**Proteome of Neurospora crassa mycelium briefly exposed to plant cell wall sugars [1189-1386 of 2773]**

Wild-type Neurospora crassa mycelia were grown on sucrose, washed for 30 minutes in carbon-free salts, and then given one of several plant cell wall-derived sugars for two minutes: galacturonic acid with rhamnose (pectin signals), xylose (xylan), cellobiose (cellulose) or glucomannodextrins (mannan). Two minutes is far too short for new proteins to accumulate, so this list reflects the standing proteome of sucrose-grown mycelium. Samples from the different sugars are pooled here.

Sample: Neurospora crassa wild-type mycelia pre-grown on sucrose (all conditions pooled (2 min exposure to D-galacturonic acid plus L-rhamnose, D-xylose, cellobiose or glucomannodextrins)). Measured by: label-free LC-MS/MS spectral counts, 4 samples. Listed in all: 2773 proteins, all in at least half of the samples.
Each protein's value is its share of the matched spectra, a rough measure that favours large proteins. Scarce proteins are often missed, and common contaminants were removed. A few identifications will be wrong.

1189. Glutathione transferase (gst-1) [Q7S5R3]: 0.021%
1190. phosphoadenylyl-sulfate reductase (thioredoxin) (NCU02005) [Q7SFM7]: 0.021%
1191. Glycerol-3-phosphate O-acyltransferase (NCU05985) [Q7S211]: 0.021%
1192. CENP-V/GFA domain-containing protein (NCU06301) [Q7SAC9]: 0.021%
1193. Deubiquitination-protection protein dph1 (NCU03028) [Q7SGY8]: 0.021%
1194. Guanine nucleotide-exchange factor SEC12 (NCU00379) [Q7RYT0]: 0.021%
1195. Pre-mRNA splicing factor (NCU07069) [Q7S6F4]: 0.021%
1196. cystathionine gamma-lyase (cys-16) [Q1K900]: 0.021%
1197. Uncharacterized protein (NCU00051) [Q7RWS1]: 0.021%
1198. Thiamine-phosphate pyrophosphorylase (NCU11173) [A7UVT5]: 0.021%
1199. Cyclin-dependent kinases regulatory subunit (NCU02079) [Q7SEY5]: 0.021%
1200. Phospholipase A-2-activating protein (NCU00880) [Q7SFF1]: 0.021%
1201. DnaJ homolog 1, mitochondrial (NCU05196) [V5IP41]: 0.021%
1202. Cystathionine beta-lyase (met-2) [Q1K8G0]: 0.021%
1203. Pre-mRNA-splicing factor (NCU07866) [Q7SBU3]: 0.021%
1204. ubiquitinyl hydrolase 1 (NCU00480) [Q7RWU7]: 0.021%
1205. Vacuolar protein sorting-associated protein 74 (NCU06091) [Q7S481]: 0.021%
1206. Paired amphipathic helix protein Sin3a (NCU02578) [V5IRH1]: 0.021%
1207. ATP-dependent RNA helicase (NCU01104) [Q7S806]: 0.02%
1208. Histone H2A.Z (hH2Az) [Q873G4]: 0.02%
1209. Phenol 2-monooxygenase (NCU03023) [Q7SGZ3]: 0.02%
1210. Acetyltransferase (NCU04583) [Q1K655]: 0.02%
1211. cAMP-dependent protein kinase regulatory subunit (mcb) [Q01386]: 0.02%
1212. ADF-H domain-containing protein (NCU08053) [Q7SGN0]: 0.02%
1213. GTPase FZO1 (uvs-5) [Q7RXS3]: 0.02%
1214. Pre-rRNA-processing protein RIX1 (NCU00059) [Q7RW40]: 0.02%
1215. HAD superfamily hydrolase (NCU08666) [Q7S8W9]: 0.02%
1216. Sorting nexin-3 (snx-3) [Q7SH92]: 0.02%
1217. 6-phosphofructo-2-kinase (NCU01728) [V5INJ7]: 0.02%
1218. Altered inheritance of mitochondria protein 24, mitochondrial (NCU05027) [Q7RX61]: 0.02%
1219. 6,7-dimethyl-8-ribityllumazine synthase (NCU09371) [Q7RVJ3]: 0.02%
1220. Probable protein transport protein Sec61 subunit gamma (9G6.310) [Q9C2D4]: 0.02%
1221. Deoxyuridine 5'-triphosphate nucleotidohydrolase (dut-1) [Q6MVL2]: 0.02%
1222. Small ribosomal subunit protein uS11m (mrps18) [Q7SGU0]: 0.02%
1223. Cytochrome c oxidase subunit 9, mitochondrial (cox-17) [Q7S5M7]: 0.02%
1224. DUF427 domain-containing protein (NCU01855) [Q7SD13]: 0.02%
1225. Cell wall biogenesis protein Ecm15 (NCU06201) [U9W4M3]: 0.02%
1226. H/ACA ribonucleoprotein complex subunit 2 (NCU01331) [Q1K7U2]: 0.02%
1227. EF hand domain-containing protein (pef-1) [V5IQJ2]: 0.02%
1228. ATP-dependent RNA helicase drs1 (drh-11) [P0C2N8]: 0.02%
1229. Ribosome biogenesis protein NOP53 (NCU05233) [Q7S8H5]: 0.02%
1230. ATP synthase F(0) complex subunit e, mitochondrial (NCU09143) [Q7S2K6]: 0.02%
1231. Ribonucleoside-diphosphate reductase small chain (rnr-2) [Q9C167]: 0.02%
1232. Glutathione peroxidase (NCU09534) [Q7S060]: 0.02%
1233. tRNA (guanine(37)-N(1))-methyltransferase (trm5) [F5HAU9]: 0.02%
1234. MHD domain-containing protein (NCU04427) [Q7RZ47]: 0.02%
1235. Actin-related protein 2/3 complex subunit 3 (NCU09572) [Q7S4M8]: 0.02%
1236. SNF2-family ATP dependent chromatin remodeling factor snf21 (crf3-1) [Q7RYI6]: 0.02%
1237. Nucleoporin NUP49/NSP49 (NCU07655) [Q7SAX7]: 0.02%
1238. cAMP-dependent protein kinase (pkac-1) [Q3Y3Z2]: 0.02%
1239. Nucleoporin-9 (nup-9) [V5IRD3]: 0.02%
1240. E3 ubiquitin-protein ligase (NCU03947) [Q7RV01]: 0.02%
1241. D-isomer specific 2-hydroxyacid dehydrogenase (NCU11195) [A7UVX7]: 0.02%
1242. Peroxisomal targeting signal receptor (pex5) [Q7SH09]: 0.02%
1243. Histone H3 (hh3) [P07041]: 0.019%
1244. DNA sliding clamp PCNA (pcn) [Q7SF71]: 0.019%
1245. Chorismate mutase (NCU07725) [Q7S8R4]: 0.019%
1246. Uridine nucleosidase Urh1 (NCU02055) [Q7SDE3]: 0.019%
1247. Mitochondrial hypoxia responsive domain-containing protein (NCU02623) [Q7SFZ7]: 0.019%
1248. Protein transport protein SEC61 subunit alpha (sec-61) [Q870W0]: 0.019%
1249. Dienelactone hydrolase (NCU07127) [Q7S6C5]: 0.019%
1250. Nitrilase (NCU06726) [Q1K6W7]: 0.019%
1251. Vacuolar protein sorting-associated protein 35 (NCU06284) [Q7SAE6]: 0.019%
1252. Eukaryotic translation initiation factor 1A (NCU07437) [Q7SF16]: 0.019%
1253. Uncharacterized protein (NCU08959) [Q7S797]: 0.019%
1254. Short chain dehydrogenase/reductase SDR (NCU05164) [Q7S8G9]: 0.019%
1255. MAP kinase activator (NCU06593) [Q7S9S2]: 0.019%
1256. DUF500 and UBA/TS-N domain-containing protein (NCU05881) [Q7S527]: 0.019%
1257. Vacuolar protein sorting-associated protein 17 (NCU07020) [Q7S9B5]: 0.019%
1258. DUF2423 domain-containing protein (NCU06214) [Q7SBA9]: 0.019%
1259. Uncharacterized protein (NCU02002) [Q7SFM9]: 0.019%
1260. Large ribosomal subunit protein bL19m (img1) [Q7RYW8]: 0.019%
1261. Serine/threonine-protein phosphatase (ppt-1) [Q1K4R9]: 0.019%
1262. Small ribosomal subunit protein mS41 (fyv4) [Q1K6Q3]: 0.019%
1263. 3-hydroxybutyryl CoA dehydrogenase (NCU09553) [Q7S2A8]: 0.019%
1264. Mitochondrial mRNA processing protein PET127 (NCU01304) [Q7RVW2]: 0.019%
1265. Oleate-induced peroxisomal protein (NCU06643) [F5HDG5]: 0.019%
1266. Developmental regulator flbA (NCU08319) [V5IQ27]: 0.019%
1267. Spindle poison sensitivity protein Scp3 (NCU05007) [Q7RWD0]: 0.019%
1268. Ubiquinol cytochrome-c reductase assembly protein Cbp3 (NCU00057) [Q7RW42]: 0.019%
1269. Glycerol-3-phosphate phosphatase 1 (pdx-3) [Q7SCS3]: 0.019%
1270. Nuclear pore complex subunit (NCU09744) [Q7SEI1]: 0.019%
1271. Retinol dehydrogenase 12 (NCU09579) [Q7S4M1]: 0.019%
1272. GPI-anchored cell wall beta-1,3-endoglucanase EglC (NCU09175) [Q7S340]: 0.019%
1273. DNA polymerase V (NCU02497) [Q7SG67]: 0.019%
1274. Ubiquitin carboxyl-terminal hydrolase (NCU06372) [V5IMH7]: 0.019%
1275. DUF500 and SH3 domain-containing protein (NCU03888) [Q7RZD9]: 0.019%
1276. D-xylose 1-dehydrogenase (NADP(+), D-xylono-1,5-lactone-forming) (NCU01704) [Q1K5G9]: 0.019%
1277. Nucleolar protein 12 (nop-12) [Q7S2L7]: 0.019%
1278. ABC transporter (NCU05226) [Q7S8I2]: 0.019%
1279. Chromodomain helicase (crf6-1) [V5IRK0]: 0.019%
1280. 60S ribosomal protein L44 (NCU00706) [Q7RVK8]: 0.019%
1281. Actin cytoskeleton-regulatory complex protein SLA1 (NCU02978) [V5IRG8]: 0.019%
1282. Protein phosphatase 2C isoform beta (NCU00434) [Q7RXS5]: 0.019%
1283. Protein bcp-1 (bcp-1) [Q7S8R3]: 0.019%
1284. 5-hydroxyisourate hydrolase (NCU01428) [V5ILW6]: 0.019%
1285. Ankyrin repeat domain-containing protein (NCU02967) [Q1K952]: 0.019%
1286. NADH-ubiquinone oxidoreductase 10.5 kDa subunit (nuo-10.5) [Q07842]: 0.019%
1287. Woronin sorting complex protein (wsc) [U9W802]: 0.018%
1288. Lysyl-tRNA synthetase (NCU00931) [V5IRA4]: 0.018%
1289. Ribosome biogenesis protein nsa2 (rbg-52) [Q7SGE1]: 0.018%
1290. Large ribosomal subunit protein uL14m (mrpl38) [Q7SBJ8]: 0.018%
1291. AP-1 complex subunit mu (NCU09688) [Q7RVT3]: 0.018%
1292. Dynein light chain (NCU02610) [V5IRH6]: 0.018%
1293. Small ribosomal subunit protein uS17m (mrps17) [Q7S4E0]: 0.018%
1294. Cytochrome c oxidase subunit 7, mitochondrial (NCU04114) [Q7S7U5]: 0.018%
1295. Transcription elongation factor (NCU02563) [Q7SHQ2]: 0.018%
1296. DUF3824 domain-containing protein (NCU02718) [V5IPA8]: 0.018%
1297. IdgA domain-containing protein (NCU03020) [Q7SGZ6]: 0.018%
1298. adenosylmethionine decarboxylase (spe-2) [Q1K889]: 0.018%
1299. Twinfilin (NCU16698) [U9W5F4]: 0.018%
1300. Mitochondrial genome maintenance protein MGM101 (NCU05517) [Q7S6S2]: 0.018%
1301. Uncharacterized protein (NCU02494) [Q7SG70]: 0.018%
1302. DNA replication licensing factor MCM3 (NCU08009) [Q7SAN2]: 0.018%
1303. Fso1 (so) [Q7SDK1]: 0.018%
1304. Small ribosomal subunit protein bS16m (cyt-21) [P08580]: 0.018%
1305. non-specific serine/threonine protein kinase (stk-31) [Q7S6A6]: 0.018%
1306. beta-fructofuranosidase (inv) [Q1K7I2]: 0.018%
1307. Deoxyhypusine synthase (dys-1) [P49365]: 0.018%
1308. aldehyde dehydrogenase (NAD(+)) (NCU00378) [Q7RYT1]: 0.018%
1309. Mitochondrial import inner membrane translocase subunit tim8 (tim8) [Q9Y8C0]: 0.018%
1310. Dolichyl-phosphate-mannose--protein mannosyltransferase (NCU09332) [Q7SD53]: 0.018%
1311. Large ribosomal subunit protein mL54 (mrpl37) [Q7SCZ3]: 0.018%
1312. Ubiquitin carboxyl-terminal hydrolase (NCU03704) [Q1K7Z3]: 0.018%
1313. Protein transporter sec72 (NCU07658) [Q7SAX4]: 0.018%
1314. Autophagy-related protein 8 (apg-6) [Q8WZY7]: 0.018%
1315. Intermembrane space AAA protease IAP-1 (iap-1) [Q1K519]: 0.018%
1316. Peptidyl-prolyl cis-trans isomerase ssp-1 (ssp-1) [O60045]: 0.018%
1317. Structural maintenance of chromosomes protein (NCU07554) [Q7S024]: 0.017%
1318. Glutamine synthetase (gln-2) [V5ILU9]: 0.017%
1319. Heterochromatin protein 1 (hpo) [Q1K612]: 0.017%
1320. Pre-rRNA processing protein Tsr1 (NCU01503) [Q1K5K8]: 0.017%
1321. Transcription factor iws-1 (iws-1) [Q870S2]: 0.017%
1322. vesicle-fusing ATPase (NCU06942) [Q7S0H4]: 0.017%
1323. DNA damage-inducible protein 1 (ddi-1) [Q7S906]: 0.017%
1324. Calcofluor white hypersensitive protein (NCU04605) [Q1K6B5]: 0.017%
1325. UBX domain-containing protein (NCU08955) [V5INH4]: 0.017%
1326. Cytochrome c oxidase subunit 6B-like protein new16 (NCU02293) [Q7S577]: 0.017%
1327. Isopenicillin N synthase-like Fe(2+) 2OG dioxygenase domain-containing protein (NCU07539) [Q7S309]: 0.017%
1328. Nitronate monooxygenase (ncd-2) [Q01284]: 0.017%
1329. SGNH hydrolase-type esterase domain-containing protein (NCU00397) [Q7RYR3]: 0.017%
1330. Indoleamine 2,3-dioxygenase (NCU05752) [Q7S4S0]: 0.017%
1331. Enoyl reductase (ER) domain-containing protein (NCU08768) [Q1K4V0]: 0.017%
1332. CobW domain-containing protein (NCU03781) [Q1K7A1]: 0.017%
1333. Uncharacterized protein (NCU08093) [Q7SGJ1]: 0.017%
1334. Nucleolar complex protein 4 (NCU00501) [Q7SE72]: 0.017%
1335. Phosphomevalonate kinase (NCU08671) [Q7S8W4]: 0.017%
1336. NADH:ubiquinone oxidoreductase 18.4kD subunit (nuo18.4) [Q7RWU3]: 0.017%
1337. 7alpha-cephem-methoxylase P8 chain related protein (NCU00847) [Q7SD92]: 0.017%
1338. Formin binding protein (NCU03062) [Q7SD01]: 0.017%
1339. Cytochrome b-c1 complex subunit 9, mitochondrial (qcr9) [Q7SGT7]: 0.017%
1340. Small ribosomal subunit protein bS21m (mrp21) [Q7SAJ1]: 0.017%
1341. Uncharacterized protein (NCU03554) [Q7RWQ3]: 0.017%
1342. CsbD-like domain-containing protein (NCU04635) [Q1K6H8]: 0.017%
1343. F-actin-capping protein subunit beta (fac-2) [Q7SCP4]: 0.017%
1344. Protein phosphatase PP1 regulatory subunit sds22 (NCU08385) [Q7SD66]: 0.017%
1345. Mannose-P-dolichol utilization defect 1 protein homolog (NCU08363) [Q7SGQ2]: 0.017%
1346. TATA-binding protein-associated factor mot1 (crf8-1) [U9W3M5]: 0.017%
1347. Rubredoxin-NAD(+) reductase (NCU05850) [Q7S558]: 0.017%
1348. NADH-ubiquinone oxidoreductase 20.8 kDa subunit (B1O14.280) [P21976]: 0.017%
1349. Carboxylesterase type B domain-containing protein (NCU04930) [V5IPT2]: 0.017%
1350. Nuclear pore complex subunit Nup133 (NCU04007) [Q7RZJ5]: 0.017%
1351. TPR domain-containing protein (NCU09382) [Q7SCW2]: 0.017%
1352. Small nuclear ribonucleoprotein Sm D2 (NCU03778) [Q1K7A3]: 0.017%
1353. Mitochondrial division protein 1 (mdv1) [Q7S8R5]: 0.017%
1354. Translation initiation factor eIF2B subunit alpha (NCU04344) [Q7RX32]: 0.017%
1355. Small nuclear ribonucleoprotein G (NCU09880) [Q7S234]: 0.017%
1356. Small ribosomal subunit protein uS7m (rsm7) [Q7S6M9]: 0.017%
1357. Pyrroline-5-carboxylate reductase (pro-1) [Q12641]: 0.017%
1358. L-xylulose reductase (NCU09041) [Q7S2T4]: 0.017%
1359. Nucleolar protein 9 (nop9) [Q7S5H0]: 0.017%
1360. Progesterone binding protein (NCU04213) [Q1K7C5]: 0.017%
1361. Mitochondrial ATPase (NCU04481) [Q7RYC6]: 0.017%
1362. Large ribosomal subunit protein bL31m (mrpl36) [Q1K7L7]: 0.017%
1363. Rhodanese domain-containing protein (NCU06966) [Q7SAI3]: 0.017%
1364. C-4 methylsterol oxidase (NCU06402) [V5INY4]: 0.017%
1365. AP-2 complex subunit alpha (NCU03440) [Q1K5B2]: 0.017%
1366. GTPase-activating protein GYP5 (NCU08499) [Q7RUP0]: 0.017%
1367. 3'(2'),5'-bisphosphate nucleotidase (NCU05342) [Q1K8M2]: 0.017%
1368. Rho guanyl nucleotide exchange factor (cdc24) [Q7S4Y3]: 0.017%
1369. Ubiquitin-conjugating enzyme E2-16 kDa (NCU02289) [Q7RVS7]: 0.017%
1370. Non-histone chromosomal protein 6 (nhp-1) [Q7S045]: 0.017%
1371. Mitochondrial import inner membrane translocase subunit tim16 (un-4) [Q7S6S4]: 0.017%
1372. MutT/nudix family protein (NCU02895) [Q7SHK9]: 0.017%
1373. Thioredoxin (NCU02520) [Q7SHU3]: 0.017%
1374. Pre-mRNA-splicing factor PRP46 (NCU02966) [Q1K953]: 0.017%
1375. TPR domain-containing protein (NCU04212) [V5IPI8]: 0.017%
1376. Xanthine phosphoribosyltransferase 1 (NCU05542) [Q7S721]: 0.017%
1377. mRNA stability protein (NCU03860) [Q7RW74]: 0.017%
1378. Kynurenine 3-monooxygenase (nic-3) [Q7S3C9]: 0.017%
1379. Palmitoyl-protein thioesterase 1 (NCU06530) [Q7S897]: 0.017%
1380. Mmc1 C-terminal domain-containing protein (NCU03624) [Q1K7Q9]: 0.017%
1381. Copper resistance protein Crd2 (NCU05512) [Q7S6S7]: 0.017%
1382. Mitogen activated protein kinase kinase 2 (mek-2) [V5ILY0]: 0.017%
1383. RSC complex subunit Rsc9 (NCU03892) [Q7RZD5]: 0.017%
1384. ATP-dependent (S)-NAD(P)H-hydrate dehydratase (NCU02513) [Q7SHU9]: 0.017%
1385. DNA-directed RNA polymerase, mitochondrial (cyt-5) [P38671]: 0.017%
1386. Mitochondrial escape protein 2 (msp-45) [Q873L8]: 0.017%